**CG3760 – Protein CDV3 homolog in Drosophila melanogaster [Q8MMC4]**

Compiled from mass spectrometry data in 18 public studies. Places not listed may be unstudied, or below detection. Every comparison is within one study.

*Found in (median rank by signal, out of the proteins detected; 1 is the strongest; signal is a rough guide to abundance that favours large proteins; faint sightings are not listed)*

preblastoderm embryo extract; rank 320 of 2500 (1 study)
larva; rank 520 of 5100 (2 studies, 450 to 580)
embryo; rank 400 of 1600 (1 study)
testis; rank 780 of 5700 (1 study)
S2R+ cells; rank 950 of 4200 (1 study)
prepupa; rank 1300 of 6900 (1 study)
S2 cells; rank 660 of 1400 (1 study)
head; rank 1400 of 5300 (3 studies, 450 to 1400)
S2 cells (Drosophila melanogaster with Cricket paralysis virus); rank 770 of 1400 (1 study)
whole body; rank 1300 of 3100 (3 studies, 540 to 1500)
midgut; rank 1300 of 2400 (1 study)

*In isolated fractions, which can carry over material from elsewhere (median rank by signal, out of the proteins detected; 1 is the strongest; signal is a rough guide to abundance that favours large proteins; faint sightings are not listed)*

L2-4 cells, soluble nuclear extract; rank 340 of 3800 (1 study)
ovarian somatic cells, chromatin; rank 160 of 690 (1 study)
L2-4 cells, chromatin; rank 440 of 3400 (1 study)
L2-4 cells, cytoplasm; rank 710 of 3300 (1 study)
L2-4 cells, membranes; rank 970 of 3900 (1 study)

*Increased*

dissected guts of adult male Drosophila melanogaster; P. entomophila infection (6 h) vs uninfected: 1.6× (n=5)
dissected guts of adult male Drosophila melanogaster; P. entomophila infection (16 h) vs uninfected: 1.7× (n=5)
dissected guts of adult female Drosophila melanogaster; P. entomophila infection (16 h) vs uninfected: 2.5× (n=5)

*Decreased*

fat body of third instar Drosophila melanogaster larvae; POLγ exonuclease-deficient mtDNA mutator vs tamas wild-type control: 1.6× (n=4)

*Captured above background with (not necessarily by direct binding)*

NeutrAvidin pull-downs of biotinylated proteins from fat body of Drosophila melanogaster larvae 6 h after wing imaginal disc ablation; cytosolic V5-TurboID vs lacZ without TurboID: 65× (n=3)
streptavidin pull-downs from testes lysates of Drosophila expressing GFP nanobody-TurboID; Cmb:GFP with GFP nanobody-TurboID vs flies without Cmb:GFP: 2.5× (n=3)